NCF1C Putative neutrophil cytosol factor 1C in Homo sapiens

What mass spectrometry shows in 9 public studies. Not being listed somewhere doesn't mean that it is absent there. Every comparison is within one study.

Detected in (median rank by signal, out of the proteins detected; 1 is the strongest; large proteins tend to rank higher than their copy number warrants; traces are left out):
  spleen; rank 1000 of 3200 (1 study)
  monocyte-derived mature dendritic cells; rank 1300 of 3900 (1 study)
  mature monocyte-derived dendritic cells; rank 1300 of 3800 (1 study)
  monocyte-derived mature dendritic cells (Homo sapiens with Human alphaherpesvirus 2); rank 1400 of 3900 (1 study)
  mature monocyte-derived dendritic cells (Homo sapiens with human herpesvirus 2); rank 1400 of 3800 (1 study)
  mature monocyte-derived dendritic cells (Homo sapiens with human herpesvirus 1); rank 1500 of 3800 (1 study)
  OCI cells; rank 1500 of 2900 (1 study)
  mobilized peripheral blood CD34+ cells; rank 2900 of 8300 (1 study)
  monocyte-derived mature dendritic cells (Homo sapiens with Human alphaherpesvirus 1); rank 2000 of 3900 (1 study)
  leukemic stem/progenitor cells; rank 3100 of 7800 (1 study)
  lung; rank 5600 of 8800 (1 study)

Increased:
  autoimmune hepatitis vs metabolic dysfunction-associated steatotic liver disease — liver tissue of adults — 1.6x (n=15)
  2 days after wounding vs 1 day after wounding — full-thickness skin biopsies from leg wounds of healthy older adults — 1.9x (n=14)
  prostratin vs untreated — human U1 promonocytic cells latently infected with HIV-1 — 5.2x (n=3)
  DON vs untreated — human U1 promonocytic cells latently infected with HIV-1 — 2.2x (n=3)
  DON plus prostratin vs untreated — human U1 promonocytic cells latently infected with HIV-1 — 2.1x (n=3)
  prostratin vs untreated — human U937 promonocytic cells — 1.4x (n=3)
  DON vs untreated — human U937 promonocytic cells — 1.4x (n=3)
  DON plus prostratin vs untreated — human U937 promonocytic cells — 2x (n=3)

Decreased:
  EBV infection (2 days) vs uninfected — primary B cells isolated from human peripheral blood and cultured — 1.6x (n=3)